## N6-Formyllysine

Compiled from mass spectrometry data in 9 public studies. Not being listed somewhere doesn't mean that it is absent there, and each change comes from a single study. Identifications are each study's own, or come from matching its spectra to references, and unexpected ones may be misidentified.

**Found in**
- feces (Homo sapiens) — 2 studies
- cecal contents (Mus musculus) — 2 studies
- gastrocnemius muscle (Mus musculus) — 2 studies
- cecal contents (Mus musculus with Clostridioides difficile) — 1 study
- feces (Mus musculus) — 1 study
- cecum (Mus musculus with Escherichia coli) — 1 study
- cecum (Mus musculus) — 1 study
- feces (microbial community with Homo sapiens) — 1 study

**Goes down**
- week 2 vs week 1 after diagnosis — stool of people with primary Clostridioides difficile infection — 2× (n=46)
- week 4 vs week 1 after diagnosis — stool of people with primary Clostridioides difficile infection — 2× (n=36)
- 48 h fasting vs control — gastrocnemius muscle of 4-month-old male C57BL/6J mice — quantified only in control (n=4)
- Lewis lung carcinoma tumor-bearing vs control — gastrocnemius muscle of 4-month-old male C57BL/6J mice — 1.6× (n=4)